== Glutamate 5-kinase-like protein (CTHT_0022420) in Chaetomium thermophilum [G0S436] ==

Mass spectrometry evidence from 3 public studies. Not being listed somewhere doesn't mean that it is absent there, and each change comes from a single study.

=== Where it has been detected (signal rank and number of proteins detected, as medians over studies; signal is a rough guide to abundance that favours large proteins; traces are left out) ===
• cultured cells — #470 of 5000 (1 study)
• mycelium — #2300 of 3700 (1 study)

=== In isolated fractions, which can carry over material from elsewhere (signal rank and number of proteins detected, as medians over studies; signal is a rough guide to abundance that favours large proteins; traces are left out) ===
• cultured cells, high-molecular-weight SEC fractions — #360 of 3000 (1 study)